# Iron-loaded mouse spleen metabolites at 11 Gy total-body irradiation versus unirradiated

Mice were first iron-loaded with iron dextran (50 mg in total) to model transfusional iron overload. They were then exposed to 11 Gy of caesium-137 gamma radiation split into two doses. Four days later their spleens were extracted and profiled by LC-MS, alongside spleens from iron-loaded mice that were not irradiated.

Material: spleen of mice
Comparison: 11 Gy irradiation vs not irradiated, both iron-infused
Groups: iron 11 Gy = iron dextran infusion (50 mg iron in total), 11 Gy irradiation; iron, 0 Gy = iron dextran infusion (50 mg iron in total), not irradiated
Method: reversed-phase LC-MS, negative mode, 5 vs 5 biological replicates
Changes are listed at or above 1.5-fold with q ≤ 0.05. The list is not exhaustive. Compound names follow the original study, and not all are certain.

Of 85 compounds compared, 16 were higher and 16 lower in “iron 11 Gy” than in “iron, 0 Gy”.

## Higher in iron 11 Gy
compound	factor	same_direction_in	q
6-Phosphogluconolactone	3.5-fold	5/5	0.05
Fructose 6-phosphate	2.8-fold	5/5	0.01
Dihomo-gamma-linolenic acid	2.2-fold	5/5	0.0007
Glucuronic acid	2.1-fold	5/5	0.02
2-Aminomuconic acid	2-fold	5/5	0.003
Docosahexaenoic acid	2-fold	5/5	0.003
Glucose	1.9-fold	5/5	0.003
FA 18:1	1.9-fold	5/5	0.007
Docosapentaenoic acid	1.8-fold	5/5	0.003
Mannitol or Sorbitol	1.7-fold	5/5	0.003
FA 18:2	1.7-fold	5/5	0.01
Ribose	1.7-fold	5/5	0.003
Guanosine	1.7-fold	5/5	0.03
N-Glycolylneuraminic acid	1.6-fold	4/5	0.04
Uric acid	1.6-fold	5/5	0.03
Fumaric acid	1.5-fold	5/5	0.05

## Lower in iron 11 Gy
metabolite	factor	same_direction_in	q
ATP	7.2-fold	4/4	0.01
2-Phosphoglyceric acid or 3-Phosphoglyceric acid	7.2-fold	5/5	0.02
ADP	6.8-fold	5/5	0.003
ADP-ribose	6.6-fold	5/5	0.04
dGMP	6.3-fold	5/5	0.003
Fructose 1,6-bisphosphate	6.2-fold	5/5	0.05
Succinic acid	6.1-fold	5/5	0.004
GDP	5.6-fold	3/3	0.01
3-Sulfocatechol	5.4-fold	4/4	0.007
IMP	5.3-fold	5/5	0.003
Quinolinic acid	4.8-fold	5/5	3e-05
Thymidine	3.3-fold	5/5	0.003
Phosphoenolpyruvic acid	2.3-fold	5/5	0.01
Phosphoethanolamine	2.3-fold	5/5	0.003
Allantoin	1.8-fold	5/5	0.003
CDP-ethanolamine	1.7-fold	5/5	0.003

6-Phosphogluconolactone and fructose 6-phosphate are higher, while fructose 1,6-bisphosphate, phosphoglycerate and phosphoenolpyruvate are lower. That pattern suggests glucose is diverted from lower glycolysis. ADP-ribose, succinate, ATP and GDP are also markedly reduced, and the lymphocyte-depleted spleen at this dose differs in cell make-up from controls.